**Proteome of human anti-CD19 CAR-Jurkat T cells co-cultured with Raji B cells [1-276 of 8568]**

Jurkat, a human T-cell leukemia line, was engineered to express a second-generation chimeric antigen receptor that recognizes CD19. CD19 is a surface protein of B cells, and Raji is a Burkitt lymphoma B-cell line that carries it. Raji cells grown with heavy-isotope amino acids were mixed with the CAR-Jurkat cells and either harvested at once or co-cultured for ten minutes before whole-cell digestion. This page pools all samples from both time points.

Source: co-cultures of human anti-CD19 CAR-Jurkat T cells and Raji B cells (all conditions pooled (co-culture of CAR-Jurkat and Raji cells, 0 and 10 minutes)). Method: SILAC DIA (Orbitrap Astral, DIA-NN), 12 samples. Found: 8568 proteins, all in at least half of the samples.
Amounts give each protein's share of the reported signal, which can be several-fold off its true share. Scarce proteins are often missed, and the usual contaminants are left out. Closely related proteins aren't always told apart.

| Rank | Symbol | Name | Share (%) |
| --- | --- | --- | --- |
| 1 | H2BC26 | Histone H2B type 3-B | 1.3 |
| 2 | ACTB | Actin, cytoplasmic 1 | 1.2 |
| 3 | H2AJ | Histone H2A.J | 1.2 |
| 4 | H3-3A | Histone H3.3 | 1.1 |
| 5 | H2BC1 | Histone H2B type 1-A | 0.68 |
| 6 | H4C1 | Histone H4 | 0.54 |
| 7 | GAPDH | Glyceraldehyde-3-phosphate dehydrogenase | 0.52 |
| 8 | HSP90AB1 | Heat shock protein HSP 90-beta | 0.49 |
| 9 | ENO1 | Alpha-enolase | 0.48 |
| 10 | H1-5 | Histone H1.5 | 0.43 |
| 11 | TUBA1C | Tubulin alpha-1C chain | 0.39 |
| 12 | H1-2 | Histone H1.2 | 0.39 |
| 13 | TOP2B | DNA topoisomerase 2-beta | 0.39 |
| 14 | PPIA | Peptidyl-prolyl cis-trans isomerase A | 0.39 |
| 15 | H2AX | Histone H2AX | 0.38 |
| 16 | TUBB | Tubulin beta chain | 0.37 |
| 17 | HSPE1 | 10 kDa heat shock protein, mitochondrial | 0.35 |
| 18 | PKM | Pyruvate kinase PKM | 0.34 |
| 19 | LDHB | L-lactate dehydrogenase B chain | 0.33 |
| 20 | ALDOA | Fructose-bisphosphate aldolase A | 0.32 |
| 21 | PGK1 | Phosphoglycerate kinase 1 | 0.31 |
| 22 | PRDX1 | Peroxiredoxin-1 | 0.3 |
| 23 | LDHA | L-lactate dehydrogenase A chain | 0.3 |
| 24 | LCP1 | Plastin-2 | 0.3 |
| 25 | TUBB4B | Tubulin beta-4B chain | 0.29 |
| 26 | HSPA8 | Heat shock cognate 71 kDa protein | 0.28 |
| 27 | YWHAZ | 14-3-3 protein zeta/delta | 0.28 |
| 28 | H2BC12 | Histone H2B type 1-K | 0.27 |
| 29 | EEF1A1/EEF1A1P5 | Elongation factor 1-alpha 1 | 0.27 |
| 30 | HSPD1 | 60 kDa heat shock protein, mitochondrial | 0.25 |
| 31 | NPM1 | Nucleophosmin | 0.25 |
| 32 | EEF2 | Elongation factor 2 | 0.25 |
| 33 | NME2 | Nucleoside diphosphate kinase B | 0.25 |
| 34 | RPS27A | Ubiquitin-ribosomal protein eS31 fusion protein | 0.24 |
| 35 | CFL1 | Cofilin-1 | 0.23 |
| 36 | HSP90AA1 | Heat shock protein HSP 90-alpha | 0.23 |
| 37 | RPS8 | Small ribosomal subunit protein eS8 | 0.22 |
| 38 | MSN | Moesin | 0.22 |
| 39 | HSPA5 | Endoplasmic reticulum chaperone BiP | 0.22 |
| 40 | PFN1 | Profilin-1 | 0.21 |
| 41 | PARK7 | Parkinson disease protein 7 | 0.21 |
| 42 | RPS6 | Small ribosomal subunit protein eS6 | 0.21 |
| 43 | EIF5A | Eukaryotic translation initiation factor 5A-1 | 0.21 |
| 44 | RPL27A | Large ribosomal subunit protein uL15 | 0.2 |
| 45 | TPI1 | Triosephosphate isomerase | 0.2 |
| 46 | HNRNPC | Heterogeneous nuclear ribonucleoproteins C1/C2 | 0.19 |
| 47 | MDH2 | Malate dehydrogenase, mitochondrial | 0.19 |
| 48 | RPL23A | Large ribosomal subunit protein uL23 | 0.19 |
| 49 | CCT8 | T-complex protein 1 subunit theta | 0.19 |
| 50 | RPL6 | Large ribosomal subunit protein eL6 | 0.19 |
| 51 | ATP5F1B | ATP synthase F(1) complex subunit beta, mitochondrial | 0.19 |
| 52 | NCL | Nucleolin | 0.18 |
| 53 | HNRNPA2B1 | Heterogeneous nuclear ribonucleoproteins A2/B1 | 0.18 |
| 54 | SLC25A5 | ADP/ATP translocase 2 | 0.17 |
| 55 | PGAM1 | Phosphoglycerate mutase 1 | 0.17 |
| 56 | RPL12 | Large ribosomal subunit protein uL11 | 0.17 |
| 57 | RPL22 | Large ribosomal subunit protein eL22 | 0.17 |
| 58 | FABP5 | Fatty acid-binding protein 5 | 0.17 |
| 59 | BRCC3 | Lys-63-specific deubiquitinase BRCC36 | 0.17 |
| 60 | EIF4A1 | Eukaryotic initiation factor 4A-I | 0.16 |
| 61 | RPS25 | Small ribosomal subunit protein eS25 | 0.16 |
| 62 | RPL4 | Large ribosomal subunit protein uL4 | 0.16 |
| 63 | TXN | Thioredoxin | 0.16 |
| 64 | RPL13 | Large ribosomal subunit protein eL13 | 0.16 |
| 65 | SFN | 14-3-3 protein sigma | 0.16 |
| 66 | H3-7 | Histone H3-7 | 0.16 |
| 67 | YWHAQ | 14-3-3 protein theta | 0.16 |
| 68 | DARS1 | Aspartate--tRNA ligase, cytoplasmic | 0.15 |
| 69 | HNRNPD | Heterogeneous nuclear ribonucleoprotein D0 | 0.15 |
| 70 | HNRNPA1 | Heterogeneous nuclear ribonucleoprotein A1 | 0.15 |
| 71 | ATP5F1A | ATP synthase F(1) complex subunit alpha, mitochondrial | 0.15 |
| 72 | ARHGDIB | Rho GDP-dissociation inhibitor 2 | 0.15 |
| 73 | HLA-DRA | HLA class II histocompatibility antigen, DR alpha chain | 0.15 |
| 74 | XRCC5 | X-ray repair cross-complementing protein 5 | 0.15 |
| 75 | RPL26 | Large ribosomal subunit protein uL24 | 0.14 |
| 76 | GMDS | GDP-mannose 4,6 dehydratase | 0.14 |
| 77 | RPS20 | Small ribosomal subunit protein uS10 | 0.14 |
| 78 | RPL17 | Large ribosomal subunit protein uL22 | 0.14 |
| 79 | PDIA3 | Protein disulfide-isomerase A3 | 0.14 |
| 80 | RPL7 | Large ribosomal subunit protein uL30 | 0.14 |
| 81 | GPI | Glucose-6-phosphate isomerase | 0.14 |
| 82 | VDAC1 | Non-selective voltage-gated ion channel VDAC1 | 0.14 |
| 83 | RUVBL2 | RuvB-like 2 | 0.14 |
| 84 | C1QBP | Complement component 1 Q subcomponent-binding protein, mitochondrial | 0.14 |
| 85 | HNRNPU | Heterogeneous nuclear ribonucleoprotein U | 0.14 |
| 86 | MIF | Macrophage migration inhibitory factor | 0.14 |
| 87 | PHB2 | Prohibitin-2 | 0.14 |
| 88 | RPS13 | Small ribosomal subunit protein uS15 | 0.14 |
| 89 | RPS28 | Small ribosomal subunit protein eS28 | 0.14 |
| 90 | HNRNPK | Heterogeneous nuclear ribonucleoprotein K | 0.13 |
| 91 | PSME1 | Proteasome activator complex subunit 1 | 0.13 |
| 92 | PCBP2 | Poly(rC)-binding protein 2 | 0.13 |
| 93 | PSMA1 | Proteasome subunit alpha type-1 | 0.13 |
| 94 | FAU | Ubiquitin-like FUBI-ribosomal protein eS30 fusion protein | 0.13 |
| 95 | RPL10A | Large ribosomal subunit protein uL1 | 0.13 |
| 96 | RPS9 | Small ribosomal subunit protein uS4 | 0.13 |
| 97 | TKT | Transketolase | 0.13 |
| 98 | RPL14 | Large ribosomal subunit protein eL14 | 0.13 |
| 99 | RAN | GTP-binding nuclear protein Ran | 0.13 |
| 100 | RPS15A | Small ribosomal subunit protein uS8 | 0.13 |
| 101 | RPL18 | Large ribosomal subunit protein eL18 | 0.13 |
| 102 | MACF1 | Microtubule-actin cross-linking factor 1, isoforms 1/2/3/4/5 | 0.13 |
| 103 | RPS3A | Small ribosomal subunit protein eS1 | 0.13 |
| 104 | SFPQ | Splicing factor, proline- and glutamine-rich | 0.12 |
| 105 | PTGES3 | Prostaglandin E synthase 3 | 0.12 |
| 106 | TLR9 | Toll-like receptor 9 | 0.12 |
| 107 | RPS4X | Small ribosomal subunit protein eS4, X isoform | 0.12 |
| 108 | RPS16 | Small ribosomal subunit protein uS9 | 0.12 |
| 109 | PHB1 | Prohibitin 1 | 0.12 |
| 110 | RPS3 | Small ribosomal subunit protein uS3 | 0.12 |
| 111 | PGD | 6-phosphogluconate dehydrogenase, decarboxylating | 0.12 |
| 112 | DDX39B | Spliceosome RNA helicase DDX39B | 0.12 |
| 113 | CS | Citrate synthase, mitochondrial | 0.12 |
| 114 | RPL7A | Large ribosomal subunit protein eL8 | 0.12 |
| 115 | RAC1 | Ras-related C3 botulinum toxin substrate 1 | 0.12 |
| 116 | HMGB1 | High mobility group protein B1 | 0.12 |
| 117 | RACK1 | Small ribosomal subunit protein RACK1 | 0.11 |
| 118 | RPS14 | Small ribosomal subunit protein uS11 | 0.11 |
| 119 | HSPA9 | Stress-70 protein, mitochondrial | 0.11 |
| 120 | HLA-DRB1 | HLA class II histocompatibility antigen, DRB1 beta chain | 0.11 |
| 121 | SRSF3 | Serine/arginine-rich splicing factor 3 | 0.11 |
| 122 | IDH2 | Isocitrate dehydrogenase [NADP], mitochondrial | 0.11 |
| 123 | RPS18 | Small ribosomal subunit protein uS13 | 0.11 |
| 124 | CALR | Calreticulin | 0.11 |
| 125 | WDR1 | WD repeat-containing protein 1 | 0.11 |
| 126 | RPL11 | Large ribosomal subunit protein uL5 | 0.11 |
| 127 | RPL10 | Large ribosomal subunit protein uL16 | 0.11 |
| 128 | DDX5 | Probable ATP-dependent RNA helicase DDX5 | 0.11 |
| 129 | RPS26 | Small ribosomal subunit protein eS26 | 0.11 |
| 130 | RPS10 | Small ribosomal subunit protein eS10 | 0.11 |
| 131 | RPL29 | Large ribosomal subunit protein eL29 | 0.11 |
| 132 | HMGB2 | High mobility group protein B2 | 0.11 |
| 133 | PPIB | Peptidyl-prolyl cis-trans isomerase B | 0.11 |
| 134 | PABPC1 | Polyadenylate-binding protein 1 | 0.11 |
| 135 | NAP1L4 | Nucleosome assembly protein 1-like 4 | 0.11 |
| 136 | RPL19 | Large ribosomal subunit protein eL19 | 0.11 |
| 137 | RPL38 | Large ribosomal subunit protein eL38 | 0.11 |
| 138 | PCBP1 | Poly(rC)-binding protein 1 | 0.11 |
| 139 | RPS5 | Small ribosomal subunit protein uS7 | 0.11 |
| 140 | RPL27 | Large ribosomal subunit protein eL27 | 0.1 |
| 141 | RPS12 | Small ribosomal subunit protein eS12 | 0.1 |
| 142 | RPS2 | Small ribosomal subunit protein uS5 | 0.1 |
| 143 | ADA | Adenosine deaminase | 0.1 |
| 144 | RPSA | Small ribosomal subunit protein uS2 | 0.1 |
| 145 | RPL31 | Large ribosomal subunit protein eL31 | 0.1 |
| 146 | RPS11 | Small ribosomal subunit protein uS17 | 0.1 |
| 147 | AHCY | Adenosylhomocysteinase | 0.1 |
| 148 | HNRNPH1 | Heterogeneous nuclear ribonucleoprotein H | 0.1 |
| 149 | RPS7 | Small ribosomal subunit protein eS7 | 0.1 |
| 150 | TPM3 | Tropomyosin alpha-3 chain | 0.099 |
| 151 | EEF1G | Elongation factor 1-gamma | 0.099 |
| 152 | SET | Protein SET | 0.099 |
| 153 | YWHAB | 14-3-3 protein beta/alpha | 0.099 |
| 154 | HNRNPAB | Heterogeneous nuclear ribonucleoprotein A/B | 0.098 |
| 155 | GOT2 | Aspartate aminotransferase, mitochondrial | 0.097 |
| 156 | HNRNPR | Heterogeneous nuclear ribonucleoprotein R | 0.096 |
| 157 | STMN1 | Stathmin | 0.096 |
| 158 | PCNA | Proliferating cell nuclear antigen | 0.095 |
| 159 | HNRNPM | Heterogeneous nuclear ribonucleoprotein M | 0.095 |
| 160 | VIM | Vimentin | 0.094 |
| 161 | RPL35 | Large ribosomal subunit protein uL29 | 0.094 |
| 162 | SRSF7 | Serine/arginine-rich splicing factor 7 | 0.093 |
| 163 | STIP1 | Stress-induced-phosphoprotein 1 | 0.093 |
| 164 | RPL8 | Large ribosomal subunit protein uL2 | 0.093 |
| 165 | FBL | rRNA 2'-O-methyltransferase fibrillarin | 0.093 |
| 166 | SOD1 | Superoxide dismutase [Cu-Zn] | 0.092 |
| 167 | TUBA4A | Tubulin alpha-4A chain | 0.092 |
| 168 | CORO1A | Coronin-1A | 0.092 |
| 169 | CCT2 | T-complex protein 1 subunit beta | 0.091 |
| 170 | YBX1 | Y-box-binding protein 1 | 0.09 |
| 171 | CCT6B | T-complex protein 1 subunit zeta-2 | 0.09 |
| 172 | FKBP1A | Peptidyl-prolyl cis-trans isomerase FKBP1A | 0.09 |
| 173 | RPL15 | Large ribosomal subunit protein eL15 | 0.09 |
| 174 | RPL34 | Large ribosomal subunit protein eL34 | 0.09 |
| 175 | TALDO1 | Transaldolase | 0.09 |
| 176 | ZC3H11A | Zinc finger CCCH domain-containing protein 11A | 0.089 |
| 177 | RPL24 | Large ribosomal subunit protein eL24 | 0.089 |
| 178 | ATP5MG | ATP synthase F(0) complex subunit g, mitochondrial | 0.089 |
| 179 | ACTA1 | Actin, alpha skeletal muscle | 0.089 |
| 180 | RPS19 | Small ribosomal subunit protein eS19 | 0.088 |
| 181 | CCT3 | T-complex protein 1 subunit gamma | 0.088 |
| 182 | SNRPB | Small nuclear ribonucleoprotein-associated proteins B and B' | 0.088 |
| 183 | XRCC6 | X-ray repair cross-complementing protein 6 | 0.087 |
| 184 | SLC25A3 | Solute carrier family 25 member 3 | 0.087 |
| 185 | ILF2 | Interleukin enhancer-binding factor 2 | 0.086 |
| 186 | ANP32A | Acidic leucine-rich nuclear phosphoprotein 32 family member A | 0.086 |
| 187 | NUP37 | Nucleoporin Nup37 | 0.086 |
| 188 | CCT4 | T-complex protein 1 subunit delta | 0.085 |
| 189 | RPL13A | Large ribosomal subunit protein uL13 | 0.085 |
| 190 | EEF1B2 | Elongation factor 1-beta | 0.084 |
| 191 | ACLY | ATP-citrate synthase | 0.084 |
| 192 | RBMX | RNA-binding motif protein, X chromosome | 0.083 |
| 193 | UCHL1 | Ubiquitin carboxyl-terminal hydrolase isozyme L1 | 0.083 |
| 194 | CYCS | Cytochrome c | 0.083 |
| 195 | GDI2 | Rab GDP dissociation inhibitor beta | 0.083 |
| 196 | RPL3 | Large ribosomal subunit protein uL3 | 0.083 |
| 197 | PRKDC | DNA-dependent protein kinase catalytic subunit | 0.083 |
| 198 | PAICS | Bifunctional phosphoribosylaminoimidazole carboxylase/phosphoribosylaminoimidazole succinocarboxamide synthetase | 0.083 |
| 199 | YWHAE | 14-3-3 protein epsilon | 0.082 |
| 200 | RPL23 | Large ribosomal subunit protein uL14 | 0.082 |
| 201 | RPL28 | Large ribosomal subunit protein eL28 | 0.081 |
| 202 | CAP1 | Adenylyl cyclase-associated protein 1 | 0.081 |
| 203 | TAGLN2 | Transgelin-2 | 0.08 |
| 204 | MDH1 | Malate dehydrogenase, cytoplasmic | 0.08 |
| 205 | RPL9 | Large ribosomal subunit protein uL6 | 0.08 |
| 206 | HSP90B1 | Endoplasmin | 0.079 |
| 207 | TAF15 | TATA-binding protein-associated factor 2N | 0.079 |
| 208 | ALYREF | THO complex subunit 4 | 0.079 |
| 209 | GOLGA4 | Golgin subfamily A member 4 | 0.078 |
| 210 | H2AZ1/H2AZ2 | Histone H2A.Z | 0.078 |
| 211 | SMC3 | Structural maintenance of chromosomes protein 3 | 0.078 |
| 212 | VCP | Transitional endoplasmic reticulum ATPase | 0.078 |
| 213 | HNRNPL | Heterogeneous nuclear ribonucleoprotein L | 0.078 |
| 214 | RPLP2 | Large ribosomal subunit protein P2 | 0.078 |
| 215 | PDIA6 | Protein disulfide-isomerase A6 | 0.078 |
| 216 | FDPS | Farnesyl pyrophosphate synthase | 0.077 |
| 217 | ANKRD54 | Ankyrin repeat domain-containing protein 54 | 0.077 |
| 218 | PHGDH | D-3-phosphoglycerate dehydrogenase | 0.077 |
| 219 | HINT1 | Adenosine 5'-monophosphoramidase HINT1 | 0.077 |
| 220 | APRT | Adenine phosphoribosyltransferase | 0.077 |
| 221 | RPS21 | Small ribosomal subunit protein eS21 | 0.077 |
| 222 | GSTP1 | Glutathione S-transferase P | 0.077 |
| 223 | SLC25A6 | ADP/ATP translocase 3 | 0.077 |
| 224 | RPL5 | Large ribosomal subunit protein uL18 | 0.076 |
| 225 | PPA1 | Inorganic pyrophosphatase | 0.075 |
| 226 | LYN | Tyrosine-protein kinase Lyn | 0.075 |
| 227 | MCM5 | DNA replication licensing factor MCM5 | 0.074 |
| 228 | SAFB2 | Scaffold attachment factor B2 | 0.074 |
| 229 | EXOC2 | Exocyst complex component 2 | 0.074 |
| 230 | G3BP1 | Ras GTPase-activating protein-binding protein 1 | 0.074 |
| 231 | FASN | Fatty acid synthase | 0.074 |
| 232 | RNF213 | E3 ubiquitin-protein ligase RNF213 | 0.074 |
| 233 | VDAC2 | Non-selective voltage-gated ion channel VDAC2 | 0.074 |
| 234 | CCT7 | T-complex protein 1 subunit eta | 0.073 |
| 235 | SNX4 | Sorting nexin-4 | 0.073 |
| 236 | RANBP1 | Ran-specific GTPase-activating protein | 0.073 |
| 237 | RPL36 | Large ribosomal subunit protein eL36 | 0.073 |
| 238 | CDK12 | Cyclin-dependent kinase 12 | 0.073 |
| 239 | RPL21 | Large ribosomal subunit protein eL21 | 0.073 |
| 240 | RPL30 | Large ribosomal subunit protein eL30 | 0.073 |
| 241 | RPLP0 | Large ribosomal subunit protein uL10 | 0.072 |
| 242 | SKA2 | Spindle and kinetochore-associated protein 2 | 0.072 |
| 243 | MYH9 | Myosin-9 | 0.072 |
| 244 | ERP29 | Endoplasmic reticulum resident protein 29 | 0.072 |
| 245 | CAPZA1 | F-actin-capping protein subunit alpha-1 | 0.072 |
| 246 | PTMA | Prothymosin alpha | 0.072 |
| 247 | PA2G4 | Proliferation-associated protein 2G4 | 0.071 |
| 248 | UBE2N | Ubiquitin-conjugating enzyme E2 N | 0.071 |
| 249 | PRDX5 | Peroxiredoxin-5, mitochondrial | 0.07 |
| 250 | RPL32 | Large ribosomal subunit protein eL32 | 0.07 |
| 251 | PEBP1 | Phosphatidylethanolamine-binding protein 1 | 0.07 |
| 252 | NASP | Nuclear autoantigenic sperm protein | 0.07 |
| 253 | UBA1 | Ubiquitin-like modifier-activating enzyme 1 | 0.07 |
| 254 | RPS17 | Small ribosomal subunit protein eS17 | 0.07 |
| 255 | HNRNPDL | Heterogeneous nuclear ribonucleoprotein D-like | 0.069 |
| 256 | SHMT2 | Serine hydroxymethyltransferase, mitochondrial | 0.069 |
| 257 | COX5B | Cytochrome c oxidase subunit 5B, mitochondrial | 0.069 |
| 258 | YWHAG | 14-3-3 protein gamma | 0.068 |
| 259 | MED12 | Mediator of RNA polymerase II transcription subunit 12 | 0.068 |
| 260 | MT-CO2 | Cytochrome c oxidase subunit 2 | 0.068 |
| 261 | KHDRBS1 | KH domain-containing, RNA-binding, signal transduction-associated protein 1 | 0.067 |
| 262 | CCT6A | T-complex protein 1 subunit zeta | 0.067 |
| 263 | COX4I1 | Cytochrome c oxidase subunit 4 isoform 1, mitochondrial | 0.067 |
| 264 | ANXA6 | Annexin A6 | 0.067 |
| 265 | ATIC | Bifunctional purine biosynthesis protein ATIC | 0.066 |
| 266 | KPNB1 | Importin subunit beta-1 | 0.066 |
| 267 | GARS1 | Glycine--tRNA ligase | 0.066 |
| 268 | ANP32B | Acidic leucine-rich nuclear phosphoprotein 32 family member B | 0.066 |
| 269 | SUB1 | Activated RNA polymerase II transcriptional coactivator p15 | 0.065 |
| 270 | SRSF4 | Serine/arginine-rich splicing factor 4 | 0.065 |
| 271 | EZR | Ezrin | 0.065 |
| 272 | PSMA7 | Proteasome subunit alpha type-7 | 0.065 |
| 273 | TUFM | Elongation factor Tu, mitochondrial | 0.065 |
| 274 | CLIC1 | Chloride intracellular channel protein 1 | 0.065 |
| 275 | RPS27 | Small ribosomal subunit protein eS27 | 0.065 |
| 276 | PARP1 | Poly [ADP-ribose] polymerase 1 | 0.064 |

Histones, actin, tubulins, glycolytic enzymes such as GAPDH, enolase, pyruvate kinase and aldolase, and chaperones of the HSP90 and HSP70 families lead the list, as expected for proliferating cultured cells. Plastin-2 (LCP1), a leukocyte actin-bundling protein, also ranks high, fitting the lymphoid origin of both lines. Values are each protein's share of the summed signal, not absolute amounts. Each sample holds two cell types, so every protein's level combines its contributions from the T cells and the B cells.